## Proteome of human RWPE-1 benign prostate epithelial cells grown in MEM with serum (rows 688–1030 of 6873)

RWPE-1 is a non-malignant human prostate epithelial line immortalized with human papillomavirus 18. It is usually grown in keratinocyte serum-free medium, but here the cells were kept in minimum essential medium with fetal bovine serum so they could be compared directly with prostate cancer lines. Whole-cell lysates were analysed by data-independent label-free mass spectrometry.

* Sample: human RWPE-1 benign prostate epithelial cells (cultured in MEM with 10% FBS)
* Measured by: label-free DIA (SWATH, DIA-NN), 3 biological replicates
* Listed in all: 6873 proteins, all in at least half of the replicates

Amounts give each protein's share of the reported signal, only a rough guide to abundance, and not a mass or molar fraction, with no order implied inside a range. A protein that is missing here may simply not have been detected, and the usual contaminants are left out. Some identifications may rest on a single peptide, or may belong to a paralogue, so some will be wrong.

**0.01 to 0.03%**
ABCE1; ACAT2; ACO2; ACOT7; ACSF2; ACTBL2; ACTR3; ADRM1; AFG3L2; AHNAK2; AHSA1; AK4; AKR1A1; AKR1E2; ALDH2; ANKEF1; ANXA3; AP2B1; AP2M1; APEX1; ARCN1; ARF6; ARL3; ARL8B; ARPC1A; ARPC5; ARPC5L; ASB6; ATAD3A; ATP5F1E/ATP5F1EP2.
ATP5MK; ATXN2L; BCAP31; BCLAF1; BDH1; BLVRA; BRIX1; BZW1; CA2; CAD; CAPN2; CAPRIN1; CAST; CBR3; CCDC6; CD63; CDC37; CDC5L; CDV3; CEBPB; CEPT1; CERS6; CHMP4B; CHMP5; CHRAC1; CISD2; COASY; COPG1; COPZ1; CORO1B.
CORO1C; COX7A2; CPNE3; CSNK1A1; CSNK2B; CTTN; CYB5B; CYB5R3; CYRIB; DCXR; DDB1; DDT; DDX19A; DDX21; DHCR7; DIAPH1; DKC1; DNAJC8; DNAJC9; DNM1L; DNPH1; DPM1; DPP3; DPYD; DRAP1; DTYMK; DYNC1H1; DYNLL1; DYNLL2; ECI1.
EDF1; EGFR; EIF3B; EIF3C; EIF3D; EIF3E; EIF3J; EIF3K; EIF4E; EIF5; EIF5B; ELOC; ENAH; ENO3; EPHX1; EPPK1; EPS8L2; ERGIC1; ERO1A; ETHE1; EWSR1; FAF2; FARSB; FKBP5; FLNB; FSCN1; FUBP3; FXR1; G6PD; GABARAPL2.
GATD3; GBA3; GCAT; GET3; GGCT; GLOD4; GLUL; GMPR2; GNA11; GPD2; GPNMB; GSPT1; GSR; GTF3C5; GYG1; H1-0; H1-10; HACD2; HADH; HIBCH; HMGB2; HMGB3; HNRNPH3; HNRNPUL1; HNRNPUL2; HP1BP3; HSD17B12; HTATIP2; HYOU1; IARS2.
IDH3B; IPO5; IPO7; IPO9; ITGA6; KPNA2; LBR; LIMA1; LMNB2; LRRC47; LSM6; LSM8; LTA4H; LYPLA1; MAGOHB; MAL2; MAP2K2; MAP4; MARS1; MCCC2; MCM2; MCM4; MCM5; MCM7; MCTS1; MCU; MGST2; MMP14; MORC3; MTREX.
MYBBP1A; MYO1C; MYO3B; MYOF; NAP1L1; NAPRT; NARS1; NAT10; NCSTN; NDRG1; NDUFAF2; NECAP2; NHERF1; NIT2; NNMT; NPEPPS; NQO1; NRAS; NSDHL; NSFL1C; NUCKS1; NUDC; NUMA1; NUP107; NUP93; OAT; OCIAD1; OPA1; OSTF1; OXSR1.
PAK2; PCK2; PCNP; PDCD6; PDCD6IP; PDHA1; PDLIM5; PELP1; PFKM; PFKP; PGM1; PICALM; PLD3; PMPCB; POU4F1; PPIE; PPL; PPP1CA; PPP1CB; PRPF40A; PRPF8; PRPS2; PRRC1; PSMD11; PSMD12; PSMD2; PSMD3; PSMD5; PSMD6; PSMD7.
PTGES3; PTK7; PTPA; PUF60; PYGB; PYGL; RAB10; RAB21; RAB8A; RAD23A; RALYL; RANBP1; RAP1B; RBM4; RBM8A; RCC1; REEP5; RNPEP; RPE; RPN2; RPP38; RPS29; RRP12; RTCB; RTN4; RTRAF; S100A13; S100A16; S100P; SAE1.
SAFB; SBDS; SDHC; SEC22B; SEC23B; SEC31A; SEC61A1; SEC61B; SEPTIN7; SEPTIN9; SH3BGRL3; SIGMAR1; SLC25A10; SLIRP; SMC3; SMU1; SND1; SNRPA1; SNRPGP15/SNRPG; SNX3; SORD; SPCS3; SPTLC1; SQOR; SRC; SSR4; SSRP1; STEAP4; STRAP; SUCLA2.
SUCLG1; SUMO1; TAPBP; TARDBP; TCERG1; TECR; TES; TFAM; TFRC; THYN1; TIAL1; TIGAR; TLN1; TM9SF4; TMED7; TMEM33; TMPO; TNKS1BP1; TOMM70; TPR; TRA2B; TRMT10C; TUBB2A; TWF1; TXNDC12; TXNDC5; TXNL1; UBA2; UBE2K; UBE2M.
UBQLN1; UGP2; UPF1; UQCRFS1; VAPB; VARS1; VAT1; VDAC3; VTA1; WARS1; WDR77; XAB2; ZNFX1.